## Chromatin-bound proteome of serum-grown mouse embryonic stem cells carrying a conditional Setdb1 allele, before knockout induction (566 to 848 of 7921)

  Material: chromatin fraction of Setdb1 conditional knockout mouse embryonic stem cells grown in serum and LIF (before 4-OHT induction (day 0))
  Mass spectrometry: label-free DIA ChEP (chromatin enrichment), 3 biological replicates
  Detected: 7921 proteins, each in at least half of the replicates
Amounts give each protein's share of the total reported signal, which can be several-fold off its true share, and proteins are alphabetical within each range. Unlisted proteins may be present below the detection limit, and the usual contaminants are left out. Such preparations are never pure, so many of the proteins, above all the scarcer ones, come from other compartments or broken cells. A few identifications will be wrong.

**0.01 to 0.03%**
Symbol,Description,Annotated in
Abt1,Activator of basal transcription 1,nucleus and nucleolus
Acly,ATP-citrate synthase,
Acp1,Low molecular weight phosphotyrosine protein phosphatase,cytoplasm
Actg2,"Actin, gamma-enteric smooth muscle",cytoplasm and cytoskeleton
Adk,Adenosine kinase,nucleus and cytoplasm
Ahdc1,Transcription factor Gibbin,nucleus and chromosome
Aldoa,Fructose-bisphosphate aldolase A,cytoplasm and myofibril
Aldob,Fructose-bisphosphate aldolase B,cytoplasm and cytosol
Alyref2,Aly/REF export factor 2,nucleus and cytoplasm
Amot,Angiomotin,cell junction and tight junction
Anapc1,Anaphase-promoting complex subunit 1,
Anln,Anillin,nucleus and cytoplasm
Anxa11,Annexin A11,cytoplasm and melanosome
Ash2l,Set1/Ash2 histone methyltransferase complex subunit ASH2,nucleus
Atad2,"ATPase family, AAA domain containing 2",
Atm,Serine-protein kinase ATM,nucleus and cytoplasmic vesicle
Aurka,Aurora kinase A,cytoplasm and cytoskeleton
B230307C23Rik,RIKEN cDNA B230307C23 gene,
Banf1,Barrier-to-autointegration factor,nucleus and chromosome
Brd9,Bromodomain-containing protein 9,nucleus
Bud13,BUD13 homolog,nucleus
Bzw1,eIF5-mimic protein 2,
Caap1,Caspase activity and apoptosis inhibitor 1,
Cactin,Splicing factor Cactin,nucleus and cytoplasm
Cacybp,Calcyclin-binding protein,nucleus and cytoplasm
Cand1,Cullin-associated NEDD8-dissociated protein 1,cytoplasm and nucleus
Cbfa2t2,Protein CBFA2T2,nucleus
Ccar2,Cell cycle and apoptosis regulator protein 2,nucleus and cytoplasm
Ccdc12,Coiled-coil domain-containing protein 12,
Cct6a,T-complex protein 1 subunit zeta,cytoplasm
Cdk1,Cyclin-dependent kinase 1,nucleus and cytoplasm
Cenpi,Centromere protein I,nucleus and chromosome
Cenpo,Centromere protein O,nucleus and chromosome
Cfap20,Cilia- and flagella-associated protein 20,nucleus and cytoplasm
Champ1,Chromosome alignment-maintaining phosphoprotein 1,nucleus and chromosome
Chd1,Chromodomain-helicase-DNA-binding protein 1,nucleus and cytoplasm
Chlsn,Cholesin,secreted
Cit,Citron Rho-interacting kinase,cytoplasm
Ckb,Creatine kinase B-type,cytoplasm and cytosol
Cmas,N-acylneuraminate cytidylyltransferase,
Coil,Coilin,nucleus and cajal body
Cpsf3,Cleavage and polyadenylation specificity factor subunit 3,nucleus
Cpsf7,Cleavage and polyadenylation specificity factor subunit 7,nucleus and cytoplasm
Crnkl1,Crooked neck-like protein 1,nucleus
Csnk2a1,Casein kinase II subunit alpha,nucleus
Cul3,Cullin-3,nucleus and Golgi
Cwc27,Spliceosome-associated protein CWC27 homolog,nucleus
Daxx,Death domain-associated protein 6,
Ddx3x,ATP-dependent RNA helicase DDX3X,cell membrane and nucleus
Ddx41,Probable ATP-dependent RNA helicase DDX41,nucleus and cytoplasm
Ddx47,Probable ATP-dependent RNA helicase DDX47,nucleus and nucleolus
Ddx51,ATP-dependent RNA helicase DDX51,nucleus and nucleolus
Dhx37,RNA helicase,
Dnaja2,DnaJ homolog subfamily A member 2,membrane
Dnajc7,DnaJ homolog subfamily C member 7,cytoplasm and nucleus
Dnajc9,DnaJ homolog subfamily C member 9,nucleus and cytoplasm
Dnmt3l,DNA (cytosine-5)-methyltransferase 3-like,nucleus
Dppa4,Developmental pluripotency-associated protein 4,nucleus
Dstn,Destrin,
Dtymk,Thymidylate kinase,
Dus3l,tRNA-dihydrouridine(47) synthase,
Eif6,Eukaryotic translation initiation factor 6,cytoplasm and nucleus
Emc8,ER membrane protein complex subunit 8,endoplasmic reticulum
Esco2,N-acetyltransferase ESCO2,nucleus and chromosome
Esd,S-formylglutathione hydrolase,cytoplasm and cytoplasmic vesicle
Exo1,Exonuclease 1,nucleus
Fam50a,Protein FAM50A,nucleus
Fam98b,Protein FAM98B,nucleus and cytoplasm
Fanci,Fanconi anemia group I protein homolog,nucleus and cytoplasm
Fip1l1,Pre-mRNA 3'-end-processing factor FIP1,nucleus
Gar1,H/ACA ribonucleoprotein complex subunit 1,nucleus and nucleolus
Gatad2b,Transcriptional repressor p66-beta,nucleus and chromosome
Gdi2,Rab GDP dissociation inhibitor beta,cytoplasm and membrane
Glrx3,Glutaredoxin-3,cytoplasm and cytosol
Gm6871,Predicted gene 6871,
Gnl3l,Guanine nucleotide-binding protein-like 3-like protein,nucleus and nucleolus
Gtf2e1,General transcription factor IIE subunit 1,nucleus
Gtf2f2,General transcription factor IIF subunit 2,nucleus
H2bc14,Histone H2B type 1-M,nucleus and chromosome
Hirip3,HIRA-interacting protein 3,nucleus
Hmgn1,Non-histone chromosomal protein HMG-14,nucleus and cytoplasm
Hmgn5,High mobility group nucleosome-binding domain-containing protein 5,nucleus
Hp1bp3,Heterochromatin protein 1-binding protein 3,nucleus and chromosome
Hsp90b1,Endoplasmin,endoplasmic reticulum and sarcoplasmic reticulum lumen
Hspb1,Heat shock protein beta-1,cytoplasm and nucleus
Hsph1,Heat shock protein 105 kDa,cytoplasm and nucleus
Igf2bp1,Insulin-like growth factor 2 mRNA-binding protein 1,nucleus and cytoplasm
Imp3,U3 small nucleolar ribonucleoprotein protein IMP3,nucleus and nucleolus
Ipo7,Importin-7,cytoplasm and nucleus
Kazn,Kazrin,cell junction and nucleus
Kdm1a,Lysine-specific histone demethylase 1A,nucleus and chromosome
Kdm5b,Lysine-specific demethylase 5B,nucleus
Kif22,Kinesin-like protein KIF22,nucleus and cytoplasm
Kif2c,Kinesin-like protein KIF2C,cytoplasm and cytoskeleton
Klf5,Krueppel-like factor 5,nucleus
Kmt2b,Histone-lysine N-methyltransferase 2B,nucleus
Knop1,Lysine-rich nucleolar protein 1,nucleus and nucleolus
Kpnb1,Importin subunit beta-1,cytoplasm and nucleus
Larp7,La-related protein 7,nucleus and nucleoplasm
Las1l,Ribosomal biogenesis protein LAS1L,nucleus and nucleolus
Ldha,L-lactate dehydrogenase A chain,cytoplasm
Leng8,Leukocyte receptor cluster (LRC) member 8,
Lin28a,Protein lin-28 homolog A,cytoplasm and rough endoplasmic reticulum
Lrrc59,Leucine-rich repeat-containing protein 59,microsome membrane and endoplasmic reticulum
Magoh,Protein mago nashi homolog,nucleus and cytoplasm
Map4k5,Mitogen-activated protein kinase kinase kinase kinase 5,cytoplasm
Mcm3ap,Germinal-center associated nuclear protein,cytoplasm and nucleus
Mdn1,Midasin,
Med17,Mediator of RNA polymerase II transcription subunit 17,nucleus
Med24,Mediator of RNA polymerase II transcription subunit 24,nucleus
Morc2a,ATPase MORC2A,nucleus and cytoplasm
Mphosph8,M-phase phosphoprotein 8,nucleus and chromosome
Mrto4,mRNA turnover protein 4 homolog,nucleus and nucleolus
Mtf2,Metal-response element-binding transcription factor 2,nucleus
Mthfd1,"C-1-tetrahydrofolate synthase, cytoplasmic",cytoplasm
Nacc1,Nucleus accumbens-associated protein 1,nucleus and cytoplasm
Ncbp3,Nuclear cap-binding protein subunit 3,nucleus and cytoplasm
Ncoa4,Nuclear receptor coactivator 4,cytoplasmic vesicle and autophagosome
Ncoa5,Nuclear receptor coactivator 5,nucleus
Nfrkb,Nuclear factor related to kappa-B-binding protein,nucleus
Nme1,Nucleoside diphosphate kinase A,cytoplasm and nucleus
Noc4l,Nucleolar complex protein 4 homolog,nucleus and nucleolus
Nol11,Nucleolar protein 11,nucleus and nucleolus
Nol8,Nucleolar protein 8,
Nol9,Polynucleotide 5'-hydroxyl-kinase NOL9,nucleus and nucleolus
Nub1,NEDD8 ultimate buster 1,nucleus
Nudc,Nuclear migration protein nudC,cytoplasm and cytoskeleton
Nudt21,Cleavage and polyadenylation specificity factor subunit 5,nucleus and cytoplasm
Nup133,Nuclear pore complex protein Nup133,nucleus and nuclear pore complex
Nup160,Nuclear pore complex protein Nup160,nucleus and nuclear pore complex
Nup205,Nucleoporin 205,
Nup85,Nuclear pore complex protein Nup85,nucleus and nuclear pore complex
Nusap1,Nucleolar and spindle-associated protein 1,cytoplasm and nucleus
Ogt,UDP-N-acetylglucosamine--peptide N-acetylglucosaminyltransferase 110 kDa subunit,cytoplasm and nucleus
Ola1,Obg-like ATPase 1,cytoplasm and nucleus
Orc1,Origin recognition complex subunit 1,nucleus
Orc2,Origin recognition complex subunit 2,nucleus
Orc3,Origin recognition complex subunit 3,nucleus and chromosome
Paf1,RNA polymerase II-associated factor 1 homolog,nucleus
Pard3,Par-3 (Partitioning defective 3) homolog (C. elegans),
Parp2,Poly [ADP-ribose] polymerase 2,nucleus and chromosome
Pcnp,PEST proteolytic signal-containing nuclear protein,nucleus
Pgd,"6-phosphogluconate dehydrogenase, decarboxylating",cytoplasm
Phf5a,PHD finger-like domain-containing protein 5A,nucleus
Phf6,PHD finger protein 6,nucleus and nucleolus
Pin1,Peptidyl-prolyl cis-trans isomerase NIMA-interacting 1,nucleus and cytoplasm
Pno1,RNA-binding protein PNO1,nucleus and nucleolus
Pold1,DNA polymerase delta catalytic subunit,nucleus
Polr2e,"DNA-directed RNA polymerases I, II, and III subunit RPABC1",nucleus and nucleolus
Polr3a,DNA-directed RNA polymerase subunit,
Ppih,Peptidyl-prolyl cis-trans isomerase H,nucleus and cytoplasm
Ppp1cb,Serine/threonine-protein phosphatase PP1-beta catalytic subunit,cytoplasm and nucleus
Ppp1r10,Serine/threonine-protein phosphatase 1 regulatory subunit 10,nucleus and chromosome
Ppwd1,Peptidylprolyl isomerase domain and WD repeat-containing protein 1,nucleus
Prdx2,Peroxiredoxin-2,cytoplasm
Prdx6,Peroxiredoxin-6,cytoplasm and lysosome
Prpf4,U4/U6 small nuclear ribonucleoprotein Prp4,nucleus
Pwp1,Periodic tryptophan protein 1 homolog,nucleus and nucleolus
Pwp2,Periodic tryptophan protein 2 homolog,nucleus and nucleolus
Qki,KH domain-containing RNA-binding protein QKI,cytoplasm and nucleus
Rack1,Small ribosomal subunit protein RACK1,cell membrane and cytoplasm
Rad50,RAD50 double strand break repair protein,
Ranbp2,E3 SUMO-protein ligase RanBP2,nucleus and nuclear pore complex
Rbbp6,E3 ubiquitin-protein ligase RBBP6,nucleus and nucleolus
Rbm19,Probable RNA-binding protein 19,nucleus and nucleolus
Rbm27,RNA-binding protein 27,cytoplasm and nucleus
Rbm3,RNA-binding protein 3,nucleus and cytoplasm
Rbm5,RNA-binding protein 5,nucleus
Rbm6,RNA binding motif protein 6,
Rbmx2,"RNA-binding motif protein, X-linked 2",nucleus
Rfc2,Replication factor C subunit 2,nucleus
Rfc4,Replication factor C subunit 4,nucleus
Rnf2,E3 ubiquitin-protein ligase RING2,nucleus and cytoplasm
Rnmt,mRNA cap guanine-N(7) methyltransferase,nucleus
Rpa2,Replication protein A 32 kDa subunit,nucleus and pml body
Rpl10l,Large ribosomal subunit protein uL16-like,cytoplasm
Rpl12,Large ribosomal subunit protein uL11,cytoplasm
Rpl14,Large ribosomal subunit protein eL14,cytoplasm
Rpl15,Large ribosomal subunit protein eL15,cytoplasm
Rpl17,Large ribosomal subunit protein uL22,cytoplasm
Rpl18a,Large ribosomal subunit protein eL20,cytoplasm
Rpl21,Large ribosomal subunit protein eL21,cytoplasm and cytosol
Rpl24,Large ribosomal subunit protein eL24,cytoplasm
Rpl30,Large ribosomal subunit protein eL30,cytoplasm
Rpl35a,Large ribosomal subunit protein eL33,cytoplasm
Rpp30,Ribonuclease P protein subunit p30,nucleus and nucleolus
Rps10,Small ribosomal subunit protein eS10,cytoplasm and nucleus
Rps15a,Small ribosomal subunit protein uS8,cytoplasm and nucleus
Rps19bp1,Active regulator of SIRT1,nucleus and nucleolus
Rps2,Small ribosomal subunit protein uS5,cytoplasm and nucleus
Rps26,Small ribosomal subunit protein eS26,cytoplasm and cytosol
Rps5,Small ribosomal subunit protein uS7,cytoplasm and nucleus
Rps7,Small ribosomal subunit protein eS7,cytoplasm and cytoskeleton
Rsf1,Remodeling and spacing factor 1,
Rsrc2,Arginine/serine-rich coiled-coil protein 2,
Rtf1,RNA polymerase-associated protein RTF1 homolog,nucleus and nucleoplasm
Sae1,SUMO-activating enzyme subunit 1,nucleus
Sart3,"Spliceosome associated factor 3, U4/U6 recycling protein",nucleus and nucleoplasm
Scaf11,SR-related CTD-associated factor 11,
Senp1,Sentrin-specific protease 1,nucleus and cytoplasm
Sf3a3,Splicing factor 3A subunit 3,nucleus
Sf3b6,Splicing factor 3B subunit 6,nucleus
Sh3gl1,Endophilin-A2,cytoplasm and early endosome membrane
Slf1,SMC5-SMC6 complex localization factor protein 1,nucleus and cytoplasm
Slk,STE20-like serine/threonine-protein kinase,cytoplasm
Slx9,Ribosome biogenesis protein SLX9 homolog,nucleus and nucleolus
Smarca1,SWI/SNF-related matrix-associated actin-dependent regulator of chromatin subfamily A member 1,nucleus
Smarcad1,SWI/SNF-related matrix-associated actin-dependent regulator of chromatin subfamily A containing DEAD/H box 1,nucleus and chromosome
Smarce1,SWI/SNF-related matrix-associated actin-dependent regulator of chromatin subfamily E member 1,nucleus
Smc1b,Structural maintenance of chromosomes protein 1B,nucleus and chromosome
Smc2,Structural maintenance of chromosomes protein 2,nucleus and cytoplasm
Smurf2,E3 ubiquitin-protein ligase SMURF2,nucleus and cytoplasm
Snrnp40,U5 small nuclear ribonucleoprotein 40 kDa protein,nucleus
Snrpa1,U2 small nuclear ribonucleoprotein A',nucleus
Spen,Spen family transcription repressor,
Spout1,28S rRNA (uridine-N(3))-methyltransferase,cytoplasm and cytoskeleton
Srek1,Splicing regulatory glutamine/lysine-rich protein 1,nucleus
Srfbp1,Serum response factor-binding protein 1,cytoplasm and perinuclear region
St13,Hsc70-interacting protein,cytoplasm
Stag1,Cohesin subunit SA-1,nucleus and chromosome
Stip1,Stress-induced-phosphoprotein 1,cytoplasm and nucleus
Stmn1,Stathmin,cytoplasm and cytoskeleton
Supt6h,Transcription elongation factor SPT6,nucleus
Swt1,Transcriptional protein SWT1,
Sympk,Symplekin,cytoplasm and cytoskeleton
Syncrip,Heterogeneous nuclear ribonucleoprotein Q,nucleus and nucleoplasm
Taldo1,Transaldolase,nucleus and cytoplasm
Tbl3,Transducin beta-like protein 3,nucleus and nucleolus
Tet1,Methylcytosine dioxygenase TET1,nucleus and chromosome
Tet2,Methylcytosine dioxygenase TET2,nucleus and chromosome
Thyn1,Thymocyte nuclear protein 1,nucleus
Tle3,Transducin-like enhancer protein 3,nucleus
Tma7,Translation machinery-associated protein 7,
Tpt1,Translationally-controlled tumor protein,cytoplasm
Trim24,Transcription intermediary factor 1-alpha,nucleus and cytoplasm
Trim33,E3 ubiquitin-protein ligase TRIM33,nucleus
Tuba1c,Tubulin alpha-1C chain,cytoplasm and cytoskeleton
Uba1,Ubiquitin-like modifier-activating enzyme 1,cytoplasm and mitochondrion
Uba6,Ubiquitin-like modifier-activating enzyme 6,
Ube2m,NEDD8-conjugating enzyme Ubc12,
Urb2,URB2 ribosome biogenesis 2 homolog (S. cerevisiae),
Usp36,Ubiquitin carboxyl-terminal hydrolase 36,nucleus and nucleolus
Usp39,Ubiquitin carboxyl-terminal hydrolase 39,nucleus
Usp48,Ubiquitin carboxyl-terminal hydrolase 48,cytoplasm and nucleus
Utf1,Undifferentiated embryonic cell transcription factor 1,nucleus
Utp11,Probable U3 small nucleolar RNA-associated protein 11,nucleus and nucleolus
Utp23,rRNA-processing protein UTP23 homolog,nucleus and nucleolus
Utp4,U3 small nucleolar RNA-associated protein 4 homolog,nucleus and nucleolus
Utp6,U3 small nucleolar RNA-associated protein 6 homolog,nucleus and nucleolus
Vcp,Transitional endoplasmic reticulum ATPase,cytoplasm and cytosol
Virma,Protein virilizer homolog,nucleus and nucleoplasm
Vma22,Vacuolar ATPase assembly protein VMA22,endosome and lysosome
Wdr12,Ribosome biogenesis protein WDR12,nucleus and nucleolus
Wdr18,WD repeat-containing protein 18,nucleus and nucleolus
Wdr33,pre-mRNA 3' end processing protein WDR33,nucleus
Wdr75,WD repeat-containing protein 75,nucleus and nucleolus
Wiz,Widely-interspaced zinc finger motifs,
Wtap,Pre-mRNA-splicing regulator WTAP,nucleus and nucleoplasm
Xab2,Pre-mRNA-splicing factor SYF1,nucleus
Xpo5,Exportin-5,nucleus and cytoplasm
Xrcc5,X-ray repair cross-complementing protein 5,nucleus and nucleolus
Xrcc6,X-ray repair complementing defective repair in Chinese hamster cells 6,
Xrn2,5'-3' exoribonuclease 2,nucleus and nucleolus
Yy1,Transcriptional repressor protein YY1,nucleus and cytoplasm
Zbtb10,Zinc finger and BTB domain containing 10,
Zbtb18,Zinc finger and BTB domain containing 18,
Zc3h11a,Zinc finger CCCH domain-containing protein 11A,nucleus
Zc3h13,Zinc finger CCCH domain-containing protein 13,nucleus and nucleoplasm
Zc3h14,Zinc finger CCCH domain-containing protein 14,nucleus
Zfp512,Zinc finger protein 512,
Zfp57,Zinc finger protein 57,nucleus
Zfp638,Zinc finger protein 638,
Zfp958,Zinc finger protein 958,
Zfp978,Zinc finger protein 978,
Zmat2,Zinc finger matrin-type protein 2,nucleus
Zmym2,Zinc finger MYM-type protein 2,nucleus
Zmym4,Zinc finger MYM-type protein 4,
Znf106,Zinc finger protein 106,nucleus and nucleolus
Znf207,BUB3-interacting and GLEBS motif-containing protein ZNF207,nucleus and chromosome
Znf280c,Zinc finger protein 280C,nucleus
Znf462,Zinc finger protein 462,nucleus
Znf668,Zinc finger protein 668,nucleus
Zranb2,Zinc finger Ran-binding domain-containing protein 2,nucleus